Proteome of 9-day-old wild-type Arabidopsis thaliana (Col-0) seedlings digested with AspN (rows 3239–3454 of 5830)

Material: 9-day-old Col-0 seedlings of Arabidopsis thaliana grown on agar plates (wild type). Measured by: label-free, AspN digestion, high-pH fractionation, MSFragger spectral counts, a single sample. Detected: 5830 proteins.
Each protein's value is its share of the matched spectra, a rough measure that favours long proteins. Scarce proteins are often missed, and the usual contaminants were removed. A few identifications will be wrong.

PK3 (serine/threonine protein kinase 3): 55 ppm; LTPG1 (Non-specific lipid transfer protein GPI-anchored 1): 55 ppm; At5g24460 (Uncharacterized protein): 55 ppm; EIF6-2 (Eukaryotic translation initiation factor 6-2): 55 ppm; At1g20370 (F14O10.3 protein): 55 ppm; DRT100 (DNA damage-repair/toleration protein DRT100): 55 ppm; C/VIF2 (Cell wall / vacuolar inhibitor of fructosidase 2): 55 ppm; At1g15230 (Uncharacterized protein): 55 ppm; CSLB4 (Cellulose synthase-like protein B4): 55 ppm; RGLG5 (E3 ubiquitin-protein ligase RGLG5): 55 ppm; At5g61330 (Uncharacterized protein): 55 ppm; At2g39670 (Radical SAM superfamily protein): 55 ppm; CLAMT (Carlactonoate CLA methyltransferase): 55 ppm; LPEAT1 (Lysophospholipid acyltransferase LPEAT1): 55 ppm; At3g20650 (mRNA cap guanine-N(7) methyltransferase 1): 55 ppm; At5g11560 (ER membrane protein complex subunit 1): 55 ppm; CLH1 (Chlorophyllase-1): 55 ppm; NDR6 (nuclear Dbf2-related 6): 55 ppm; At3g25545 (AT3g25550/MWL2_17): 55 ppm.
DI19-2 (Protein DEHYDRATION-INDUCED 19 homolog 2): 55 ppm; THF1 (Protein THYLAKOID FORMATION 1, chloroplastic): 55 ppm; At3g45740 (Hydrolase family protein / HAD-superfamily protein): 55 ppm; PYD3 (Beta-ureidopropionase): 55 ppm; PSB28 (Photosystem II reaction center PSB28 protein, chloroplastic): 55 ppm; TAF5 (Transcription initiation factor TFIID subunit 5): 55 ppm; FPP4 (Filament-like plant protein 4): 55 ppm; GATA28 (GATA transcription factor 28): 55 ppm; At1g54920 (Uncharacterized protein At1g54920): 55 ppm; CUL1 (Cullin-1): 55 ppm; OXR5 (oxidation resistance 5): 55 ppm; At3g27050 (AT3g27050/MOJ10_14): 55 ppm; PCMP-H66 (Pentatricopeptide repeat-containing protein At2g15690, mitochondrial): 55 ppm; XRN4 (5'-3' exoribonuclease 4): 55 ppm; CID4 (Polyadenylate-binding protein-interacting protein 4): 55 ppm; At2g33255 (Haloacid dehalogenase-like hydrolase domain-containing protein At2g33255): 55 ppm; SEC24A (Protein transport protein SEC24 A): 55 ppm; PLP2 (Patatin-like protein 2): 55 ppm; HOL2 (Probable thiol methyltransferase 1): 55 ppm.
ROG2 (Response to Oligogalacturonide-2): 55 ppm; CYP21-4 (Peptidyl-prolyl cis-trans isomerase CYP21-4): 55 ppm; At4g20930 (Probable 3-hydroxyisobutyrate dehydrogenase, mitochondrial): 55 ppm; At4g31460 (Large ribosomal subunit protein bL28m): 55 ppm; SBE3 (1,4-alpha-glucan-branching enzyme 3, chloroplastic/amyloplastic): 55 ppm; LRK10L-1.3 (LEAF RUST 10 DISEASE-RESISTANCE LOCUS RECEPTOR-LIKE PROTEIN KINASE-like 1.3): 55 ppm; At4g36530 (AT4G36530 protein): 55 ppm; AKR4C8 (Aldo-keto reductase family 4 member C8): 55 ppm; At5g09380 ((thale cress) hypothetical protein): 55 ppm; At4g04180 (P-loop containing nucleoside triphosphate hydrolases superfamily protein): 55 ppm; PME26 (Putative pectinesterase/pectinesterase inhibitor 26): 55 ppm; TSBtype2 (tryptophan synthase beta type 2): 55 ppm; PERK8 (Proline-rich receptor-like protein kinase PERK8): 55 ppm; MINE1 (Cell division topological specificity factor homolog, chloroplastic): 55 ppm; At5g43745 (Putative ion channel POLLUX-like 2): 55 ppm; OS9 (Protein OS-9 homolog): 55 ppm; At5g10020 (Probable inactive receptor kinase At5g10020): 55 ppm; CBP20 (Nuclear cap-binding protein subunit 2): 55 ppm; PGF12 (Polygalacturonase Clade F 12): 55 ppm.
GPT2 (Growing Plus-end Tracking protein 2): 55 ppm; RH42 (DEAD-box ATP-dependent RNA helicase 42): 55 ppm; Mge1 (GrpE protein homolog 1, mitochondrial): 55 ppm; At2g40660 (Nucleic acid-binding, OB-fold-like protein): 55 ppm; RABD2C (Ras-related protein RABD2c): 55 ppm; RPL27AC (Large ribosomal subunit protein uL15x): 55 ppm; At1g08370 (mRNA-decapping enzyme-like protein): 55 ppm; POX1 (Proline dehydrogenase 1, mitochondrial): 55 ppm; TPR4 (Topless-related protein 4): 55 ppm; At5g38990 (Probable receptor-like protein kinase At5g38990): 55 ppm; At5g61450 (P-loop containing nucleoside triphosphate hydrolases superfamily protein): 55 ppm; RH20 (DEAD-box ATP-dependent RNA helicase 20): 55 ppm; GAPCP2 (Glyceraldehyde-3-phosphate dehydrogenase GAPCP2, chloroplastic): 55 ppm; At4g24810 (Uncharacterized protein At4g24810): 55 ppm; CPK21 (Calcium-dependent protein kinase 21): 55 ppm; At2g39750 (Probable methyltransferase PMT11): 55 ppm; AUG2 (AUGMIN subunit 2): 55 ppm; MSSP1 (Monosaccharide-sensing protein 1): 55 ppm; TAF10 (Transcription initiation factor TFIID subunit 10): 55 ppm.
At1g74320 (Probable choline kinase 2): 55 ppm; At1g71790 (F-actin-capping protein subunit beta): 55 ppm; GLXI-like (Glyoxalase I-Like): 55 ppm; At2g39795 (Uncharacterized protein At2g39795, mitochondrial): 55 ppm; KIN11 (SNF1-related protein kinase catalytic subunit alpha KIN11): 55 ppm; AtTRM140a (tRNA methyltransferase 140a): 55 ppm; ERD3 (Probable methyltransferase PMT21): 55 ppm; YIP4B (Protein YIP4b): 55 ppm; CLD1 (CHLOROPHYLL DEPHYTYLASE1): 55 ppm; At3g53390 (Transducin/WD40 repeat-like superfamily protein): 55 ppm; At3g03070 (NADH dehydrogenase [ubiquinone] iron-sulfur protein 6, mitochondrial): 55 ppm; PRS4 (Ribose-phosphate pyrophosphokinase 4): 55 ppm; At1g67350 (At1g67350): 55 ppm; At1g63850 (BTB/POZ domain-containing protein At1g63850): 55 ppm; EML1 (Protein EMSY-LIKE 1): 55 ppm; CTL1 (Chitinase-like protein 1): 55 ppm; RPL19A (Large ribosomal subunit protein eL19x): 55 ppm; At5g07030 (Peptidase A1 domain-containing protein): 55 ppm; ATG11 (Autophagy-related protein 11): 55 ppm.
MED4 (Mediator of RNA polymerase II transcription subunit 4): 55 ppm; FUT11 (Glycoprotein 3-alpha-L-fucosyltransferase A): 55 ppm; OZS3 (overly zinc sensitive3): 55 ppm; HUB2 (E3 ubiquitin-protein ligase BRE1-like 2): 55 ppm; CIA1 (Protein CIA1): 55 ppm; At4g19610 (Nucleotide/nucleic acid binding protein): 55 ppm; At4g32605 (AT4G32605 protein): 55 ppm; OSB2 (Protein OSB2, chloroplastic): 55 ppm; FTSHI5 (Probable inactive ATP-dependent zinc metalloprotease FTSHI 5, chloroplastic): 55 ppm; At4g35850 (Pentatricopeptide repeat-containing protein At4g35850, mitochondrial): 55 ppm; cHBP3 (cytosolic heme (tetrapyrrole) binding protein 3): 55 ppm; PES1 (Phytyl ester synthase 1, chloroplastic): 55 ppm; CDC27B (Cell division cycle protein 27 homolog B): 55 ppm; WAVE5 (Scar-like domain-containing protein WAVE 5): 55 ppm; At3g54440 (beta-galactosidase): 55 ppm; F6'H1 (Feruloyl CoA ortho-hydroxylase 1): 55 ppm; ZFN1 (Zinc finger CCCH domain-containing protein 33): 55 ppm; At1g47840 (Hexokinase-like 1 protein): 55 ppm; At2g40860/At2g40870 (Protein kinase and PP2C-like domain-containing protein): 55 ppm.
CPK7 (Calcium-dependent protein kinase 7): 55 ppm; DBR1 (Lariat debranching enzyme): 55 ppm; At3g14220 (GDSL esterase/lipase At3g14220): 55 ppm; FAB1C (Putative 1-phosphatidylinositol-3-phosphate 5-kinase FAB1C): 55 ppm; GMD1 (GDP-mannose 4,6 dehydratase 1): 55 ppm; CDKB2-1 (Cyclin-dependent kinase B2-1): 55 ppm; ARGAH2 (Arginase 2, chloroplastic/mitochondrial): 55 ppm; At1g56000 (FAD/NAD(P)-binding oxidoreductase family protein): 55 ppm; AVPL1 (Pyrophosphate-energized membrane proton pump 2): 55 ppm; MDAR4 (Monodehydroascorbate reductase 4, peroxisomal): 55 ppm; At3g17365 (S-adenosyl-L-methionine-dependent methyltransferases superfamily protein): 55 ppm; INVA (Alkaline/neutral invertase A, mitochondrial): 55 ppm; SBTI1.1 (Subtilisin-like protease SBT1.1): 55 ppm; At3g07230 (Wound-induced basic protein): 55 ppm; At5g55860 (WEB family protein At5g55860): 55 ppm; CYP18-1 (Peptidyl-prolyl cis-trans isomerase CYP18-1): 55 ppm; IMPA4 (Importin subunit alpha-4): 55 ppm; UBA2A (UBP1-associated protein 2A): 55 ppm; BON2 (Protein BONZAI 2): 55 ppm.
AtTIM21L-2 (AtTim21-like 2): 55 ppm; RPS3AB (Small ribosomal subunit protein eS1y): 55 ppm; At4g30490 (AFG1-like ATPase family protein): 55 ppm; FAD-OXR (Berberine bridge enzyme-like 22): 55 ppm; AAE5 (Probable acyl-activating enzyme 5, peroxisomal): 55 ppm; ABCI20 (ABC transporter I family member 20): 55 ppm; SYP61 (Syntaxin-61): 55 ppm; SOG1 (SUPPRESSOR OF GAMMA RESPONSE 1): 55 ppm; LON2 (Lon protease homolog 2, peroxisomal): 55 ppm; XPO1B (Protein EXPORTIN 1B): 55 ppm; KTI5 (Kunitz trypsin inhibitor 5): 55 ppm; At5g08300 (Succinate--CoA ligase [ADP-forming] subunit alpha-1, mitochondrial): 55 ppm; PIRL5 (Plant intracellular Ras-group-related LRR protein 5): 55 ppm; At5g25270 (Ubiquitin-like superfamily protein): 55 ppm; CRSH (Probable GTP diphosphokinase CRSH, chloroplastic): 55 ppm; NERD1 (NEW ENHANCER of ROOT DWARFISM1): 55 ppm; EOL1 (Protein ENHANCER OF LHP1 1): 55 ppm; At4g24730 (Manganese-dependent ADP-ribose/CDP-alcohol diphosphatase): 55 ppm; ndhK (NAD(P)H-quinone oxidoreductase subunit K, chloroplastic): 55 ppm.
CBP60B (Calmodulin-binding protein 60 B): 55 ppm; SIF2 (stress induced factor 2): 55 ppm; NUP50A (Nuclear pore complex protein NUP50A): 55 ppm; At2g41020 (Polyglutamine-binding protein 1): 55 ppm; RPP1A (Large ribosomal subunit protein P1w): 50 ppm; CPN60A2 (Chaperonin 60 subunit alpha 2, chloroplastic): 50 ppm; At1g19860 (Zinc finger CCCH domain-containing protein 6): 50 ppm; LSM6A (Sm-like protein LSM6A): 50 ppm; XDH1 (Xanthine dehydrogenase 1): 50 ppm; At4g35360 (Pantothenate kinase): 50 ppm; At4g24090 (Uncharacterized protein AT4g24090): 50 ppm; ATXR3 (Histone-lysine N-methyltransferase ATXR3): 50 ppm; PPD1 (PsbP domain-containing protein 1, chloroplastic): 50 ppm; GFAT1 (Glutamine--fructose-6-phosphate aminotransferase [isomerizing] 1): 50 ppm; NUP58 (Nuclear pore complex protein NUP58): 50 ppm; At4g34360 (EEF1A lysine methyltransferase 4): 50 ppm; SKI2 (DExH-box ATP-dependent RNA helicase DExH11): 50 ppm; CSN6A (COP9 signalosome complex subunit 6a): 50 ppm; DRT101 (Phosphoacetylglucosamine mutase): 50 ppm.
AAH (Allantoate deiminase): 50 ppm; BBR (E3 ubiquitin ligase BIG BROTHER-related): 50 ppm; At5g04910 (DNA repair REX1-B protein): 50 ppm; TRZ2 (tRNase Z TRZ2, chloroplastic): 50 ppm; At5g23390 (AT5g23390/T32G24_2): 50 ppm; PHYD (Phytochrome D): 50 ppm; U1A (U1 small nuclear ribonucleoprotein A): 50 ppm; RABG3D (Ras-related protein RABG3d): 50 ppm; DPB (Transcription factor-like protein DPB): 50 ppm; RGP1 (UDP-arabinopyranose mutase 1): 50 ppm; At1g58270 (Expressed protein): 50 ppm; ABCB9 (ABC transporter B family member 9): 50 ppm; ACX3 (Acyl-coenzyme A oxidase 3, peroxisomal): 50 ppm; TGG5 (Myrosinase 5): 50 ppm; At1g14950 ((thale cress) hypothetical protein): 50 ppm; CYP98A3 (Cytochrome P450 98A3): 50 ppm; ARP5 (Actin-related protein 5): 50 ppm; BLH1 (BEL1-like homeodomain protein 1): 50 ppm; At3g52610 (GATA zinc finger protein): 50 ppm.
HOS1 (E3 ubiquitin-protein ligase HOS1): 50 ppm; PDP1 (PWWP domain-containing protein 1): 50 ppm; At3g62330 (Zinc knuckle (CCHC-type) family protein): 50 ppm; At1g06640 (1-aminocyclopropane-1-carboxylate oxidase homolog 2): 50 ppm; KIC (Calcium-binding protein KIC): 50 ppm; At1g32810 (Zinc finger PHD-type domain-containing protein): 50 ppm; CSI1 (Protein CELLULOSE SYNTHASE INTERACTIVE 1): 50 ppm; AP2M (AP-2 complex subunit mu): 50 ppm; JMJ30 (Lysine-specific demethylase JMJ30): 50 ppm; emb1967 (embryo defective 1967): 50 ppm; PER62 (Peroxidase 62): 50 ppm; POL2A (DNA polymerase epsilon catalytic subunit A): 50 ppm; At3g47890 (Ubiquitin carboxyl-terminal hydrolase-related protein): 50 ppm; PUMPKIN (Uridylate kinase PUMPKIN, chloroplastic): 50 ppm; RAD50 (DNA repair protein RAD50): 50 ppm; MSRA1 (Peptide methionine sulfoxide reductase A1): 50 ppm; DGK7 (Diacylglycerol kinase 7): 50 ppm; At3g13910 (Uncharacterized protein): 50 ppm; At5g07970 (Uncharacterized protein At5g07970): 50 ppm.
At5g23110 (Uncharacterized protein At5g23110): 50 ppm; HPR (Glycerate dehydrogenase HPR, peroxisomal): 50 ppm; ADT5 (Arogenate dehydratase 5, chloroplastic): 50 ppm; CPK11 (Calcium-dependent protein kinase 11): 50 ppm; At2g28540 (RNA binding (RRM/RBD/RNP motifs) family protein): 50 ppm; SIF1 (stress induced factor 1): 50 ppm; CPK13 (Calcium-dependent protein kinase 13): 50 ppm.